## Surface wax composition of mature anthers from maize inbred Zheng58

Anthers of the maize inbred Zheng58 at pollen maturity were dipped briefly in chloroform to dissolve their surface (cuticular) wax. The extract was silylated and analysed by GC-MS. Anther wax helps form the protective cuticle on the anther epidermis.

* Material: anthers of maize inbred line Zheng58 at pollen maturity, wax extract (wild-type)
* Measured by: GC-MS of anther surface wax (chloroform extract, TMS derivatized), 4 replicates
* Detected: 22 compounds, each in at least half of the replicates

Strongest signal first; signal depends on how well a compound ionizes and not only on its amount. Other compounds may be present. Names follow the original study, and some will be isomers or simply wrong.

rank,name
1,Octacosanoic acid
2,Hexacosanoic acid
3,Lignoceric acid
4,Heptacosane
5,Octacosanol
6,Nonacosane
7,Tetratriacontane
8,Docosane
9,Eicosanoic acid
10,Tetracosane
11,1-Tetracosanol
12,1-Triacontanol
13,Tritriacontane
14,Tricosane
15,Behenic acid
16,Stearic acid
17,Pentacosane
18,Hentriacontane
19,Hexacosane
20,1-Hexacosanol
21,Octacosane
22,Linoleic acid

Very-long-chain saturated fatty acids from C24 to C28, led by octacosanoic acid, make up most of the measured signal. Odd-chain alkanes such as heptacosane and nonacosane, and even-chain primary alcohols such as octacosanol, are typical cuticular wax components and are present at lower levels.